**Sufu, Suppressor of fused homolog in Rattus norvegicus**

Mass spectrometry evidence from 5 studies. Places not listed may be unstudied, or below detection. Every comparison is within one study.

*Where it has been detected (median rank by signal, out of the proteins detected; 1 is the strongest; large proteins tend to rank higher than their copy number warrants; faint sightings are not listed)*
* spermatocytes	rank 1400 of 4300 (1 study)
* testis	rank 1600 of 5600 (1 study)
* spermatids	rank 1700 of 4200 (1 study)
* INS-1E cells	rank 4500 of 10000 (1 study)
* Sertoli cells	rank 3000 of 4400 (1 study)

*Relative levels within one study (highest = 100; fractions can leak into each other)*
* testis 100, kidney 23, lung 12
* fractions of INS-1E cells: cytoplasm 100, nucleus 60, whole 56, membranes 39

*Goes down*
* angiotumoroids of primary rat breast tumor cells co-cultured with adipose-derived microvascular fragments in low-attachment culture vs spheroids of primary rat breast tumor cells grown in low-attachment culture; angiotumoroid (tumor cells plus microvascular fragments) vs tumor cell spheroid: 2.6x (n=4)

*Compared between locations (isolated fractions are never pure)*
* Rattus norvegicus INS-1E cells; membrane fraction vs total lysate: 1.7x lower (n=3)
* Rattus norvegicus; testis vs kidney: 4.6x higher (n=4)

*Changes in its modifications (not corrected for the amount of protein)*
* S343 phosphorylation (Q4V8C6): differentiated rat L6 myotubes; aripiprazole vs untreated: 2.2x lower (n=4)
* S350 phosphorylation (Q4V8C6): differentiated rat L6 myotubes; aripiprazole vs untreated: 2.2x lower (n=4)